Fatty acids and anionic metabolites in plasma of adults with ARDS at enrollment (negative-mode LC-MS)

EDTA plasma was taken at enrollment from adults with moderate to severe ARDS in a clinical trial of early neuromuscular blockade. The patients included equal numbers with the hyperinflammatory and the hypoinflammatory phenotype. Metabolites were profiled by untargeted reverse-phase UPLC-MS/MS in negative ion mode, which favours acidic compounds such as fatty acids.

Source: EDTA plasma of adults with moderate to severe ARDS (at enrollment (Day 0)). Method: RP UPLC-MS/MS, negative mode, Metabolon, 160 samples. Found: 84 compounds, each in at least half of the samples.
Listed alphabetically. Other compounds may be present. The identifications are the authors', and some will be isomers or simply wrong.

1-Methylhistidine
2-Hydroxy-3-methylvaleric acid
2-Hydroxybehenic acid
2-Hydroxynervonic acid (tentative)
2-Hydroxypalmitic acid
2-Hydroxystearic acid
2-O-Methylascorbic acid
3-Hydroxydecanoic acid
3-Hydroxydodecanoic acid
3-Hydroxytetradecanoic acid
3-Methyl-2-oxobutanoic acid
3-Methyl-2-oxopentanoic acid
3beta-Hydroxy-5-cholestenoic acid
5,6-Dihydrouridine
5-Methyluridine
7alpha-Hydroxy-3-oxo-4-cholestenoic acid
Adenosine
Androstenediol disulfate
C-Glycosyltryptophan
Citric acid
CMPF
DHA
Dodecanedioic acid
Eicosanedioic acid
EPA
FA 10:0
FA 10:1 (tentative)
FA 11:1
FA 12:0
FA 12:2 (tentative)
FA 14:1
FA 17:0
FA 17:1
FA 18:3
FA 19:0
FA 19:1
FA 20:0
FA 20:1
FA 20:2
FA 20:3
FA 22:1
FA 22:2
FA 22:4
FA 22:5
FA 8:0
Glycerol
Glycocholenic acid sulfate (tentative)
Hexanoylglutamine
Histidine
Inosine
Isovaleric acid
Linoleic acid
LPC 0:0/18:1 (tentative)
LPC 0:0/18:2 (tentative)
LPC 16:0 (tentative)
LPI 16:0
LPI 18:1
LPI 18:2 (tentative)
LPI 20:4 (tentative)
MG 18:1
MG 18:2
Myristic acid
N-Acetylphenylalanine
N-Lactoylphenylalanine
N-Lactoylvaline
N1-Methyl-2-pyridone-5-carboxamide
N6-Carbamoylthreonyladenosine
Nonadecanoic acid
Nonanoic acid
Octadecanedioic acid
Oleic acid or Vaccenic acid
Oxalic acid
p-Cresol sulfate
Palmitic acid
Palmitoleic acid
Pentadecanoic acid
Phenol sulfate
Phenyllactic acid
Pyroglutamic acid
Stearic acid
Sulfate (tentative)
Uric acid
Uridine
Vanillylmandelic acid

Free fatty acids dominate, together with hydroxy and dicarboxylic fatty acids, lysophosphatidylinositols and sulfate conjugates of gut microbial products such as p-cresol sulfate and phenol sulfate.